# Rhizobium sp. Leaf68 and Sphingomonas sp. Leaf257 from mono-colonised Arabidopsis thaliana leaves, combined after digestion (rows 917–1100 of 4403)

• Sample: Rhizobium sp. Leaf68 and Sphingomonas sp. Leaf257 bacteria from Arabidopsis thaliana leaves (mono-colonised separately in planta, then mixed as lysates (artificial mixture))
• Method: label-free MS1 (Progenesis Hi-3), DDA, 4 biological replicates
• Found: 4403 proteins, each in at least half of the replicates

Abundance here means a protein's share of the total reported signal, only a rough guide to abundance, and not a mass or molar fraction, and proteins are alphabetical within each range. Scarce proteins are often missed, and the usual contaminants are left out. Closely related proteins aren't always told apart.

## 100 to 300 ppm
• HAD superfamily protein involved in N-acetyl-glucosamine catabolism (1736231.3.peg.1000) from Rhizobium sp. Leaf68
• Aldehyde dehydrogenase B (EC 1.2.1.22) (1736231.3.peg.1151) from Rhizobium sp. Leaf68
• GNAT family acetyltransferase PA5433 (1736231.3.peg.1281) from Rhizobium sp. Leaf68
• Putative oxidoreductase YncB (1736231.3.peg.143) from Rhizobium sp. Leaf68
• Glutamate synthase (1736231.3.peg.1451) from Rhizobium sp. Leaf68
• thiamine-phosphate pyrophosphorylase, putative (1736231.3.peg.1494) from Rhizobium sp. Leaf68
• Probable transcriptional regulatory protein YebC (1736231.3.peg.1523) from Rhizobium sp. Leaf68
• LSU rRNA pseudouridine(1911/1915/1917) synthase (EC 5.4.99.23) (1736231.3.peg.1590) from Rhizobium sp. Leaf68
• Glycine dehydrogenase [decarboxylating] (glycine cleavage system P protein) (EC 1.4.4.2) (1736231.3.peg.161) from Rhizobium sp. Leaf68
• Phosphomannomutase (EC 5.4.2.8) (1736231.3.peg.1653) from Rhizobium sp. Leaf68
• 5-hydroxyisourate hydrolase (EC 3.5.2.17) (1736231.3.peg.1712) from Rhizobium sp. Leaf68
• GTP-binding and nucleic acid-binding protein YchF (1736231.3.peg.1813) from Rhizobium sp. Leaf68
• Transcriptional regulator (1736231.3.peg.1820) from Rhizobium sp. Leaf68
• Pyrroline-5-carboxylate reductase (EC 1.5.1.2) (1736231.3.peg.1835) from Rhizobium sp. Leaf68
• Thiamine pyrophosphate-requiring enzymes (1736231.3.peg.1933) from Rhizobium sp. Leaf68
• Threonyl-tRNA synthetase (EC 6.1.1.3) (1736231.3.peg.197) from Rhizobium sp. Leaf68
• DNA uptake lipoprotein ComL (1736231.3.peg.1974) from Rhizobium sp. Leaf68
• NADH dehydrogenase (EC 1.6.99.3) (1736231.3.peg.2038) from Rhizobium sp. Leaf68
• Ferric iron ABC transporter, iron-binding protein (1736231.3.peg.2050) from Rhizobium sp. Leaf68
• SSU ribosomal protein S10p (S20e) (1736231.3.peg.2079) from Rhizobium sp. Leaf68
• LSU ribosomal protein L22p (L17e) (1736231.3.peg.2085) from Rhizobium sp. Leaf68
• Indigoidine synthase A-like protein, uncharacterized enzyme involved in pigment biosynthesis (1736231.3.peg.2142) from Rhizobium sp. Leaf68
• ABC-type antimicrobial peptide transport system, permease component (1736231.3.peg.2390) from Rhizobium sp. Leaf68
• Iron-sulfur cluster assembly protein SufD (1736231.3.peg.2396) from Rhizobium sp. Leaf68
• Tyrosyl-tRNA synthetase (EC 6.1.1.1) (1736231.3.peg.2402) from Rhizobium sp. Leaf68
• Monophosphatase-like protein (1736231.3.peg.2415) from Rhizobium sp. Leaf68
• Valyl-tRNA synthetase (EC 6.1.1.9) (1736231.3.peg.2457) from Rhizobium sp. Leaf68
• Adenylosuccinate lyase (EC 4.3.2.2) @ SAICAR lyase (EC 4.3.2.2) (1736231.3.peg.2466) from Rhizobium sp. Leaf68
• Phosphoribosylformylglycinamidine synthase, PurS subunit (EC 6.3.5.3) (1736231.3.peg.2471) from Rhizobium sp. Leaf68
• Xanthine-guanine phosphoribosyltransferase (EC 2.4.2.22) (1736231.3.peg.2474) from Rhizobium sp. Leaf68
• Homoserine dehydrogenase (EC 1.1.1.3) (1736231.3.peg.258) from Rhizobium sp. Leaf68
• Alcohol dehydrogenase (EC 1.1.1.1) (1736231.3.peg.265) from Rhizobium sp. Leaf68
• Glutathione reductase (EC 1.8.1.7) (1736231.3.peg.286) from Rhizobium sp. Leaf68
• Capsule polysaccharide export protein (1736231.3.peg.2907) from Rhizobium sp. Leaf68
• 2-methoxy-6-polyprenyl-1,4-benzoquinol methylase (EC 2.1.1.201) (1736231.3.peg.3062) from Rhizobium sp. Leaf68
• Glucokinase (EC 2.7.1.2) (1736231.3.peg.3099) from Rhizobium sp. Leaf68
• Fructose ABC transporter, ATP-binding component FrcA (1736231.3.peg.3107) from Rhizobium sp. Leaf68
• Membrane-bound lytic murein transglycosylase B (1736231.3.peg.3304) from Rhizobium sp. Leaf68
• Various polyols ABC transporter, substrate-binding protein (1736231.3.peg.3360) from Rhizobium sp. Leaf68
• Phenylalanyl-tRNA synthetase beta chain (EC 6.1.1.20) (1736231.3.peg.3417) from Rhizobium sp. Leaf68
• Aminopeptidase S (Leu, Val, Phe, Tyr preference) (EC 3.4.11.24) (1736231.3.peg.3432) from Rhizobium sp. Leaf68
• Efflux transport system, outer membrane factor (OMF) lipoprotein (1736231.3.peg.3618) from Rhizobium sp. Leaf68
• Acetyltransferase, GNAT family (1736231.3.peg.372) from Rhizobium sp. Leaf68
• Oxidoreductase (1736231.3.peg.3724) from Rhizobium sp. Leaf68
• Aspartyl-tRNA(Asn) amidotransferase subunit B (EC 6.3.5.6) @ Glutamyl-tRNA(Gln) amidotransferase subunit B (EC 6.3.5.7) (1736231.3.peg.373) from Rhizobium sp. Leaf68
• Mlr4354 like protein (1736231.3.peg.3733) from Rhizobium sp. Leaf68
• hypothetical protein (1736231.3.peg.3788) from Rhizobium sp. Leaf68
• Transcriptional regulator (1736231.3.peg.3800) from Rhizobium sp. Leaf68
• Nitroreductase family protein (1736231.3.peg.3914) from Rhizobium sp. Leaf68
• Tryptophan synthase beta chain (EC 4.2.1.20) (1736231.3.peg.3919) from Rhizobium sp. Leaf68
• hypothetical protein (1736231.3.peg.41) from Rhizobium sp. Leaf68
• Glutamate N-acetyltransferase (EC 2.3.1.35) @ N-acetylglutamate synthase (EC 2.3.1.1) (1736231.3.peg.4121) from Rhizobium sp. Leaf68
• hypothetical protein (1736231.3.peg.4132) from Rhizobium sp. Leaf68
• Glutathione synthetase (EC 6.3.2.3) (1736231.3.peg.4143) from Rhizobium sp. Leaf68
• Mannose-1-phosphate guanylyltransferase (EC 2.7.7.13) / Mannose-6-phosphate isomerase (EC 5.3.1.8) (1736231.3.peg.4211) from Rhizobium sp. Leaf68
• NADH-ubiquinone oxidoreductase chain F (EC 1.6.5.3) (1736231.3.peg.423) from Rhizobium sp. Leaf68
• NADH-ubiquinone oxidoreductase chain E (EC 1.6.5.3) (1736231.3.peg.424) from Rhizobium sp. Leaf68
• Alcohol dehydrogenase (EC 1.1.1.1) (1736231.3.peg.4248) from Rhizobium sp. Leaf68
• NADH-ubiquinone oxidoreductase chain B (EC 1.6.5.3) (1736231.3.peg.429) from Rhizobium sp. Leaf68
• Chaperone protein ClpB (ATP-dependent unfoldase) (1736231.3.peg.4384) from Rhizobium sp. Leaf68
• Hydroxyacylglutathione hydrolase (EC 3.1.2.6) (1736231.3.peg.4405) from Rhizobium sp. Leaf68
• Phosphate transport system regulatory protein PhoU (1736231.3.peg.4543) from Rhizobium sp. Leaf68
• hypothetical protein (1736231.3.peg.499) from Rhizobium sp. Leaf68
• 3-mercaptopyruvate sulfurtransferase (EC 2.8.1.2) (1736231.3.peg.507) from Rhizobium sp. Leaf68
• Integration host factor alpha subunit (1736231.3.peg.518) from Rhizobium sp. Leaf68
• Amidophosphoribosyltransferase (EC 2.4.2.14) (1736231.3.peg.581) from Rhizobium sp. Leaf68
• Soluble lytic murein transglycosylase (EC 4.2.2.n1) (1736231.3.peg.634) from Rhizobium sp. Leaf68
• hypothetical protein (1736231.3.peg.641) from Rhizobium sp. Leaf68
• Homocysteine S-methyltransferase-like protein (1736231.3.peg.672) from Rhizobium sp. Leaf68
• Phosphoglycolate phosphatase (1736231.3.peg.866) from Rhizobium sp. Leaf68
• Threonine synthase (EC 4.2.3.1) (1736231.3.peg.869) from Rhizobium sp. Leaf68
• Enoyl-[acyl-carrier-protein] reductase (1736231.3.peg.903) from Rhizobium sp. Leaf68
• TldE protein, part of TldE/TldD proteolytic complex (1736231.3.peg.991) from Rhizobium sp. Leaf68
• Membrane alanine aminopeptidase N (EC 3.4.11.2) (1736309.3.peg.1028) from Sphingomonas sp. Leaf257
• Fructose-1,6-bisphosphatase, type I (EC 3.1.3.11) (1736309.3.peg.110) from Sphingomonas sp. Leaf257
• Galactitol-1-phosphate 5-dehydrogenase (EC 1.1.1.251) (1736309.3.peg.1111) from Sphingomonas sp. Leaf257
• Putative formate dehydrogenase oxidoreductase protein (1736309.3.peg.1118) from Sphingomonas sp. Leaf257
• Putative oxidoreductase (1736309.3.peg.1253) from Sphingomonas sp. Leaf257
• Isocitrate lyase (EC 4.1.3.1) (1736309.3.peg.128) from Sphingomonas sp. Leaf257
• Catalase-like heme-binding protein (1736309.3.peg.1348) from Sphingomonas sp. Leaf257
• hypothetical protein (1736309.3.peg.1416) from Sphingomonas sp. Leaf257
• Protein translocase subunit SecF (1736309.3.peg.1455) from Sphingomonas sp. Leaf257
• hypothetical protein (1736309.3.peg.1530) from Sphingomonas sp. Leaf257
• hypothetical protein (1736309.3.peg.1537) from Sphingomonas sp. Leaf257
• Acyl-CoA dehydrogenase 2 [fadN-fadA-fadE operon] (EC 1.3.8.7) (1736309.3.peg.1646) from Sphingomonas sp. Leaf257
• Carbamoyl-phosphate synthase small chain (EC 6.3.5.5) (1736309.3.peg.1668) from Sphingomonas sp. Leaf257
• Signal recognition particle protein Ffh (1736309.3.peg.1683) from Sphingomonas sp. Leaf257
• Asparagine synthetase [glutamine-hydrolyzing] (EC 6.3.5.4) AsnH (1736309.3.peg.1735) from Sphingomonas sp. Leaf257
• Aspartyl-tRNA(Asn) amidotransferase subunit C (EC 6.3.5.6) @ Glutamyl-tRNA(Gln) amidotransferase subunit C (EC 6.3.5.7) (1736309.3.peg.1803) from Sphingomonas sp. Leaf257
• hypothetical protein (1736309.3.peg.1848) from Sphingomonas sp. Leaf257
• hypothetical protein (1736309.3.peg.1853) from Sphingomonas sp. Leaf257
• UDP-N-acetylglucosamine--N-acetylmuramyl-(pentapeptide) pyrophosphoryl-undecaprenol N-acetylglucosamine transferase (EC 2.4.1.227) (1736309.3.peg.1869) from Sphingomonas sp. Leaf257
• hypothetical protein (1736309.3.peg.1895) from Sphingomonas sp. Leaf257
• Thioredoxin reductase (EC 1.8.1.9) (1736309.3.peg.1899) from Sphingomonas sp. Leaf257
• hypothetical protein (1736309.3.peg.1921) from Sphingomonas sp. Leaf257
• Exoenzymes regulatory protein AepA precursor (1736309.3.peg.1931) from Sphingomonas sp. Leaf257
• Ribose-5-phosphate isomerase A (EC 5.3.1.6) (1736309.3.peg.1955) from Sphingomonas sp. Leaf257
• Glycyl-tRNA synthetase beta chain (EC 6.1.1.14) (1736309.3.peg.2010) from Sphingomonas sp. Leaf257
• Glycosyltransferase (1736309.3.peg.2202) from Sphingomonas sp. Leaf257
• hypothetical protein (1736309.3.peg.2237) from Sphingomonas sp. Leaf257
• 4-hydroxy-tetrahydrodipicolinate synthase (EC 4.3.3.7) (1736309.3.peg.2326) from Sphingomonas sp. Leaf257
• Nitrogen regulation protein NtrX (1736309.3.peg.2385) from Sphingomonas sp. Leaf257
• Tryptophan synthase beta chain (EC 4.2.1.20) (1736309.3.peg.2408) from Sphingomonas sp. Leaf257
• Uncharacterized MFS-type transporter (1736309.3.peg.2440) from Sphingomonas sp. Leaf257
• Deoxycytidine triphosphate deaminase (EC 3.5.4.13) (1736309.3.peg.246) from Sphingomonas sp. Leaf257
• ADP-ribose pyrophosphatase of COG1058 family (EC 3.6.1.13) (1736309.3.peg.2518) from Sphingomonas sp. Leaf257
• TonB-dependent receptor (1736309.3.peg.2567) from Sphingomonas sp. Leaf257
• hypothetical protein (1736309.3.peg.2755) from Sphingomonas sp. Leaf257
• hypothetical protein (1736309.3.peg.2759) from Sphingomonas sp. Leaf257
• TonB-dependent receptor (1736309.3.peg.2765) from Sphingomonas sp. Leaf257
• Two-component transcriptional response regulator, LuxR family (1736309.3.peg.2791) from Sphingomonas sp. Leaf257
• hypothetical protein (1736309.3.peg.2793) from Sphingomonas sp. Leaf257
• Nitrilotriacetate monooxygenase component B (EC 1.14.13.-) (1736309.3.peg.2805) from Sphingomonas sp. Leaf257
• hypothetical protein (1736309.3.peg.2821) from Sphingomonas sp. Leaf257
• Protease II (EC 3.4.21.83) (1736309.3.peg.2853) from Sphingomonas sp. Leaf257
• hypothetical protein (1736309.3.peg.2968) from Sphingomonas sp. Leaf257
• hypothetical protein (1736309.3.peg.2970) from Sphingomonas sp. Leaf257
• Riboflavin synthase eubacterial/eukaryotic (EC 2.5.1.9) (1736309.3.peg.2980) from Sphingomonas sp. Leaf257
• Biosynthetic Aromatic amino acid aminotransferase beta (EC 2.6.1.57) @ Histidinol-phosphate aminotransferase (EC 2.6.1.9) (1736309.3.peg.2995) from Sphingomonas sp. Leaf257
• 1,4-alpha-glucan (glycogen) branching enzyme, GH-13-type (EC 2.4.1.18) (1736309.3.peg.3052) from Sphingomonas sp. Leaf257
• Glycogen phosphorylase (EC 2.4.1.1) (1736309.3.peg.3053) from Sphingomonas sp. Leaf257
• tRNA (guanine(46)-N(7))-methyltransferase (EC 2.1.1.33) (1736309.3.peg.3066) from Sphingomonas sp. Leaf257
• Metal-dependent hydrolase YbeY, involved in rRNA and/or ribosome maturation and assembly (1736309.3.peg.3078) from Sphingomonas sp. Leaf257
• Peptidase, M16 family (1736309.3.peg.3089) from Sphingomonas sp. Leaf257
• Isoleucyl-tRNA synthetase (EC 6.1.1.5) (1736309.3.peg.3109) from Sphingomonas sp. Leaf257
• 3-mercaptopyruvate sulfurtransferase (EC 2.8.1.2) (1736309.3.peg.3116) from Sphingomonas sp. Leaf257
• NADPH-dependent 7-cyano-7-deazaguanine reductase (EC 1.7.1.13) (1736309.3.peg.3118) from Sphingomonas sp. Leaf257
• Homoserine dehydrogenase (EC 1.1.1.3) (1736309.3.peg.3135) from Sphingomonas sp. Leaf257
• hypothetical protein (1736309.3.peg.3140) from Sphingomonas sp. Leaf257
• hypothetical protein (1736309.3.peg.3173) from Sphingomonas sp. Leaf257
• 3-hydroxyisobutyryl-CoA hydrolase (EC 3.1.2.4) (1736309.3.peg.3187) from Sphingomonas sp. Leaf257
• Translation initiation factor 3 (1736309.3.peg.3211) from Sphingomonas sp. Leaf257
• D-3-phosphoglycerate dehydrogenase (EC 1.1.1.95) (1736309.3.peg.3281) from Sphingomonas sp. Leaf257
• 23S rRNA (guanosine(2251)-2'-O)-methyltransferase (EC 2.1.1.185) (1736309.3.peg.3294) from Sphingomonas sp. Leaf257
• Oxidoreductase, short-chain dehydrogenase/reductase family (1736309.3.peg.3398) from Sphingomonas sp. Leaf257
• Transcription regulator [contains diacylglycerol kinase catalytic domain] (1736309.3.peg.3410) from Sphingomonas sp. Leaf257
• Glutathione S-transferase (EC 2.5.1.18) (1736309.3.peg.3419) from Sphingomonas sp. Leaf257
• 3-oxoacyl-[acyl-carrier protein] reductase (EC 1.1.1.100), FadG (1736309.3.peg.3453) from Sphingomonas sp. Leaf257
• hypothetical protein (1736309.3.peg.3471) from Sphingomonas sp. Leaf257
• hypothetical protein (1736309.3.peg.3524) from Sphingomonas sp. Leaf257
• ATP synthase delta chain (EC 3.6.3.14) (1736309.3.peg.353) from Sphingomonas sp. Leaf257
• Peptidyl-dipeptidase A precursor (EC 3.4.15.1) (1736309.3.peg.3634) from Sphingomonas sp. Leaf257
• Ribonuclease J (endonuclease and 5' exonuclease) (1736309.3.peg.3677) from Sphingomonas sp. Leaf257
• Inositol-1-monophosphatase (EC 3.1.3.25) (1736309.3.peg.3694) from Sphingomonas sp. Leaf257
• Dipeptidyl carboxypeptidase Dcp (EC 3.4.15.5) (1736309.3.peg.3724) from Sphingomonas sp. Leaf257
• 1736309.3.peg.374 from Sphingomonas sp. Leaf257
• Tol biopolymer transport system, TolR protein (1736309.3.peg.3802) from Sphingomonas sp. Leaf257
• Translation initiation factor 1 (1736309.3.peg.381) from Sphingomonas sp. Leaf257
• DNA-directed RNA polymerase omega subunit (EC 2.7.7.6) (1736309.3.peg.3864) from Sphingomonas sp. Leaf257
• hypothetical protein (1736309.3.peg.3918) from Sphingomonas sp. Leaf257
• Fructokinase (EC 2.7.1.4) (1736309.3.peg.393) from Sphingomonas sp. Leaf257
• Cell division integral membrane protein, YggT and half-length relatives (1736309.3.peg.3958) from Sphingomonas sp. Leaf257
• hypothetical protein (1736309.3.peg.3964) from Sphingomonas sp. Leaf257
• Quinolinate synthetase (EC 2.5.1.72) (1736309.3.peg.4136) from Sphingomonas sp. Leaf257
• Ribonuclease T2 family protein (1736309.3.peg.4139) from Sphingomonas sp. Leaf257
• Uridylate kinase (EC 2.7.4.22) (1736309.3.peg.4230) from Sphingomonas sp. Leaf257
• ATP-dependent Clp protease ATP-binding subunit ClpA (1736309.3.peg.459) from Sphingomonas sp. Leaf257
• S-adenosylmethionine:tRNA ribosyltransferase-isomerase (EC 2.4.99.17) (1736309.3.peg.466) from Sphingomonas sp. Leaf257
• FIG015547: peptidase, M16 family / FIG015287: Zinc protease (1736309.3.peg.470) from Sphingomonas sp. Leaf257
• Protein-export protein SecB (maintains pre-export unfolded state) (1736309.3.peg.48) from Sphingomonas sp. Leaf257
• Chorismate synthase (EC 4.2.3.5) (1736309.3.peg.493) from Sphingomonas sp. Leaf257
• ATP phosphoribosyltransferase regulatory subunit (EC 2.4.2.17) (1736309.3.peg.496) from Sphingomonas sp. Leaf257
• Tryptophanyl-tRNA synthetase (EC 6.1.1.2) (1736309.3.peg.50) from Sphingomonas sp. Leaf257
• hypothetical protein (1736309.3.peg.503) from Sphingomonas sp. Leaf257
• 1736309.3.peg.520 from Sphingomonas sp. Leaf257
• Hypoxanthine-guanine phosphoribosyltransferase (EC 2.4.2.8) (1736309.3.peg.532) from Sphingomonas sp. Leaf257
• hypothetical protein (1736309.3.peg.668) from Sphingomonas sp. Leaf257
• TldE protein, part of TldE/TldD proteolytic complex (1736309.3.peg.682) from Sphingomonas sp. Leaf257
• tRNA(Ile)-lysidine synthetase (EC 6.3.4.19) (1736309.3.peg.692) from Sphingomonas sp. Leaf257
• Glutathione reductase (EC 1.8.1.7) (1736309.3.peg.697) from Sphingomonas sp. Leaf257
• hypothetical protein (1736309.3.peg.716) from Sphingomonas sp. Leaf257
• hypothetical protein (1736309.3.peg.717) from Sphingomonas sp. Leaf257
• hypothetical protein (1736309.3.peg.719) from Sphingomonas sp. Leaf257
• Coproporphyrinogen III oxidase, aerobic (EC 1.3.3.3) (1736309.3.peg.725) from Sphingomonas sp. Leaf257
• Ubiquinol-cytochrome C reductase, cytochrome C1 subunit (1736309.3.peg.728) from Sphingomonas sp. Leaf257
• 2-keto-3-deoxy-D-arabino-heptulosonate-7-phosphate synthase II (EC 2.5.1.54) (1736309.3.peg.74) from Sphingomonas sp. Leaf257
• Transcriptional regulator, LysR family (1736309.3.peg.762) from Sphingomonas sp. Leaf257
• Carboxyl-terminal protease (1736309.3.peg.782) from Sphingomonas sp. Leaf257
• N-hydroxyarylamine O-acetyltransferase (EC 2.3.1.118) (1736309.3.peg.826) from Sphingomonas sp. Leaf257
• Aerobic cobaltochelatase CobT subunit (EC 6.6.1.2) (1736309.3.peg.864) from Sphingomonas sp. Leaf257
• Phosphoglucosamine mutase (EC 5.4.2.10) (1736309.3.peg.872) from Sphingomonas sp. Leaf257
• FIG015547: peptidase, M16 family / FIG015287: Zinc protease (1736309.3.peg.881) from Sphingomonas sp. Leaf257
• hypothetical protein (1736309.3.peg.892) from Sphingomonas sp. Leaf257
• Diaminopimelate decarboxylase (EC 4.1.1.20) (1736309.3.peg.971) from Sphingomonas sp. Leaf257